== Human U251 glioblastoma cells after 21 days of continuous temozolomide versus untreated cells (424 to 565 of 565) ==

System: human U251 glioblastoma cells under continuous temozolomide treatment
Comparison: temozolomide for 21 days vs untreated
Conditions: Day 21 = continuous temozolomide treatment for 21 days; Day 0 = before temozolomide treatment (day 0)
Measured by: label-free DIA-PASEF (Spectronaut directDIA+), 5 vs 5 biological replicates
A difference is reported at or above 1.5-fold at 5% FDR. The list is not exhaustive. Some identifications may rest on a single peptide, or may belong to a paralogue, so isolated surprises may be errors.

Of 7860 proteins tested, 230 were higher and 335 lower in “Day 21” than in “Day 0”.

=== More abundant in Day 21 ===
gene_name,protein,fold,consistent_replicates
RAD51,DNA repair protein RAD51 homolog 1,1.5x,5/5
TAPBP,Tapasin,1.5x,5/5
MORF4L2,Mortality factor 4-like protein 2,1.5x,5/5
SNAPC1,snRNA-activating protein complex subunit 1,1.5x,5/5
KIF18A,Kinesin-like protein KIF18A,1.5x,5/5
BLM,RecQ-like DNA helicase BLM,1.5x,5/5
ZNHIT6,Box C/D snoRNA protein 1,1.5x,5/5
TUFT1,Tuftelin,1.5x,5/5
ZPR1,Zinc finger protein ZPR1,1.5x,5/5
PTTG1IP,Pituitary tumor-transforming gene 1 protein-interacting protein,1.5x,5/5
CDK6,Cyclin-dependent kinase 6,1.5x,5/5
DOHH,Deoxyhypusine hydroxylase,1.5x,5/5
CFAP141,Cilia- and flagella-associated protein 141,1.5x,5/5
AURKB,Aurora kinase B,1.5x,5/5
SKA1,SKA complex subunit 1,1.5x,5/5
BAIAP2L1,BAR/IMD domain-containing adapter protein 2-like 1,1.5x,5/5
GTF2H2,General transcription factor IIH subunit 2,1.5x,5/5
ANLN,Anillin,1.5x,5/5
ZNF593,Zinc finger protein 593,1.5x,5/5

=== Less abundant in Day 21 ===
gene_name,protein_name,fold,consistent_replicates
PHF21A,PHD finger protein 21A,1.7x,5/5
ACBD4,Acyl-CoA-binding domain-containing protein 4,1.7x,5/5
MRPS21,Small ribosomal subunit protein bS21m,1.7x,5/5
ENKD1,Enkurin domain-containing protein 1,1.7x,5/5
NDUFB2,"NADH dehydrogenase [ubiquinone] 1 beta subcomplex subunit 2, mitochondrial",1.7x,5/5
PIK3R2,Phosphatidylinositol 3-kinase regulatory subunit beta,1.7x,5/5
ASS1,Argininosuccinate synthase,1.7x,5/5
ZNF777,Zinc finger protein 777,1.7x,5/5
COX7A2L,"Cytochrome c oxidase subunit 7A2-like, mitochondrial",1.7x,5/5
STC1,Stanniocalcin-1,1.7x,5/5
DBI,Acyl-CoA-binding protein,1.7x,5/5
PLCH1,"1-phosphatidylinositol 4,5-bisphosphate phosphodiesterase eta-1",1.7x,5/5
CPVL,Probable serine carboxypeptidase CPVL,1.7x,5/5
LOXL1,Lysyl oxidase homolog 1,1.7x,5/5
MRPL34,Large ribosomal subunit protein bL34m,1.6x,5/5
MMP14,Matrix metalloproteinase-14,1.6x,5/5
DIP2B,Disco-interacting protein 2 homolog B,1.6x,5/5
DNM1,Dynamin-1,1.6x,5/5
BBS2,BBSome complex member BBS2,1.6x,5/5
STEAP3,Metalloreductase STEAP3,1.6x,5/5
MEGF8,Multiple epidermal growth factor-like domains protein 8,1.6x,5/5
ZFAND5,AN1-type zinc finger protein 5,1.6x,5/5
FLYWCH2,FLYWCH family member 2,1.6x,5/5
SIAE,Sialate O-acetylesterase,1.6x,5/5
DDR2,Discoidin domain-containing receptor 2,1.6x,5/5
SEPTIN5,Septin-5,1.6x,5/5
ABCC3,ATP-binding cassette sub-family C member 3,1.6x,5/5
STAT3,Signal transducer and activator of transcription 3,1.6x,5/5
PODXL2,Podocalyxin-like protein 2,1.6x,5/5
PTGFRN,Prostaglandin F2 receptor negative regulator,1.6x,5/5
PIR,Pirin,1.6x,5/5
RNASEL,2-5A-dependent ribonuclease,1.6x,5/5
SDHD,"Succinate dehydrogenase [ubiquinone] cytochrome b small subunit, mitochondrial",1.6x,5/5
NDUFS6,"NADH dehydrogenase [ubiquinone] iron-sulfur protein 6, mitochondrial",1.6x,5/5
FDPS,Farnesyl pyrophosphate synthase,1.6x,5/5
NIPSNAP1,Protein NipSnap homolog 1,1.6x,5/5
PSPH,Phosphoserine phosphatase,1.6x,5/5
TNS2,Tensin-2,1.6x,5/5
SUMF2,Inactive C-alpha-formylglycine-generating enzyme 2,1.6x,5/5
SV2A,Synaptic vesicle glycoprotein 2A,1.6x,5/5
ARVCF,Splicing regulator ARVCF,1.6x,5/5
DCPS,m7GpppX diphosphatase,1.6x,5/5
RTN1,Reticulon-1,1.6x,5/5
IGSF3,Immunoglobulin superfamily member 3,1.6x,5/5
PLXND1,Plexin-D1,1.6x,5/5
SASH1,SAM and SH3 domain-containing protein 1,1.6x,5/5
FERMT1,Fermitin family homolog 1,1.6x,5/5
CASTOR2,Cytosolic arginine sensor for mTORC1 subunit 2,1.6x,5/5
HTRA1,Serine protease HTRA1,1.6x,5/5
SLC25A1,"Tricarboxylate transport protein, mitochondrial",1.6x,5/5
NFIB,Nuclear factor 1 B-type,1.6x,5/5
NCAM1,Neural cell adhesion molecule 1,1.6x,5/5
NFIX,Nuclear factor 1 X-type,1.6x,5/5
MRC2,C-type mannose receptor 2,1.6x,5/5
TTC39B,Tetratricopeptide repeat protein 39B,1.6x,5/5
RHBDD2,Rhomboid domain-containing protein 2,1.6x,5/5
NRBF2,Nuclear receptor-binding factor 2,1.6x,5/5
DCAF10,DDB1- and CUL4-associated factor 10,1.6x,5/5
SIRT3,"NAD-dependent protein deacetylase sirtuin-3, mitochondrial",1.6x,5/5
TUBGCP6,Gamma-tubulin complex component 6,1.6x,5/5
ZNF768,Zinc finger protein 768,1.6x,5/5
ARPIN,Arpin,1.6x,5/5
SH3BP2,SH3 domain-binding protein 2,1.6x,5/5
ASAP3,"Arf-GAP with SH3 domain, ANK repeat and PH domain-containing protein 3",1.6x,5/5
NDUFS7,"NADH dehydrogenase [ubiquinone] iron-sulfur protein 7, mitochondrial",1.6x,5/5
RASSF2,Ras association domain-containing protein 2,1.6x,5/5
MCAM,Cell surface glycoprotein MUC18,1.6x,5/5
ARSA,Arylsulfatase A,1.6x,5/5
SQLE,Squalene monooxygenase,1.6x,5/5
ZNF609,Zinc finger protein 609,1.6x,5/5
FSTL1,Follistatin-related protein 1,1.6x,5/5
LRSAM1,E3 ubiquitin-protein ligase LRSAM1,1.6x,5/5
HMG20B,SWI/SNF-related matrix-associated actin-dependent regulator of chromatin subfamily E member 1-related,1.6x,5/5
ZNF22,Zinc finger protein 22,1.6x,5/5
TTC28,Tetratricopeptide repeat protein 28,1.6x,5/5
TRPM4,Transient receptor potential cation channel subfamily M member 4,1.6x,5/5
TEDC2,Tubulin epsilon and delta complex protein 2,1.6x,4/4
WDR91,WD repeat-containing protein 91,1.6x,5/5
ADAMTS16,A disintegrin and metalloproteinase with thrombospondin motifs 16,1.5x,4/4
IDI1,Isopentenyl-diphosphate Delta-isomerase 1,1.5x,5/5
PITPNC1,Cytoplasmic phosphatidylinositol transfer protein 1,1.5x,5/5
NDUFA10,"NADH dehydrogenase [ubiquinone] 1 alpha subcomplex subunit 10, mitochondrial",1.5x,5/5
TKT,Transketolase,1.5x,5/5
WDR54,WD repeat-containing protein 54,1.5x,5/5
PLSCR3,Phospholipid scramblase 3,1.5x,5/5
FAR1,Fatty acyl-CoA reductase 1,1.5x,5/5
PTN,Pleiotrophin,1.5x,5/5
FN3K,Fructosamine-3-kinase,1.5x,5/5
ADA,Adenosine deaminase,1.5x,5/5
PPP1R14C,Protein phosphatase 1 regulatory subunit 14C,1.5x,5/5
MPI,Mannose-6-phosphate isomerase,1.5x,5/5
POU3F2,"POU domain, class 3, transcription factor 2",1.5x,5/5
COQ8B,"Atypical kinase COQ8B, mitochondrial",1.5x,5/5
BRD3,Bromodomain-containing protein 3,1.5x,5/5
MTG1,Mitochondrial ribosome-associated GTPase 1,1.5x,5/5
GSDME,Gasdermin-E,1.5x,5/5
FAM234A,Protein FAM234A,1.5x,5/5
MICAL1,[F-actin]-monooxygenase MICAL1,1.5x,5/5
MINDY1,Ubiquitin carboxyl-terminal hydrolase MINDY-1,1.5x,5/5
ZDBF2,DBF4-type zinc finger-containing protein 2,1.5x,5/5
SERPINF1,Pigment epithelium-derived factor,1.5x,5/5
SLC44A2,Choline transporter-like protein 2,1.5x,5/5
ZNF512B,Zinc finger protein 512B,1.5x,5/5
SLC7A6,Y+L amino acid transporter 2,1.5x,5/5
MTFR1L,Mitochondrial fission regulator 1-like,1.5x,5/5
DOCK6,Dedicator of cytokinesis protein 6,1.5x,5/5
IGFBP7,Insulin-like growth factor-binding protein 7,1.5x,5/5
MVD,Diphosphomevalonate decarboxylase,1.5x,5/5
TPP1,Tripeptidyl-peptidase 1,1.5x,5/5
TMEM106B,Transmembrane protein 106B,1.5x,5/5
ITGB8,Integrin beta-8,1.5x,5/5
NDUFA2,NADH dehydrogenase [ubiquinone] 1 alpha subcomplex subunit 2,1.5x,5/5
GLDC,"Glycine dehydrogenase (decarboxylating), mitochondrial",1.5x,5/5
TUBB4A,Tubulin beta-4A chain,1.5x,5/5
CNTNAP1,Contactin-associated protein 1,1.5x,5/5
LAMA5,Laminin subunit alpha-5,1.5x,5/5
ANKMY2,Ankyrin repeat and MYND domain-containing protein 2,1.5x,5/5
STOM,Stomatin,1.5x,5/5
STAT2,Signal transducer and activator of transcription 2,1.5x,5/5
LRIG1,Leucine-rich repeats and immunoglobulin-like domains protein 1,1.5x,5/5
IFT122,Intraflagellar transport protein 122 homolog,1.5x,5/5
PCBP4,Poly(rC)-binding protein 4,1.5x,5/5
PARP10,Protein mono-ADP-ribosyltransferase PARP10,1.5x,5/5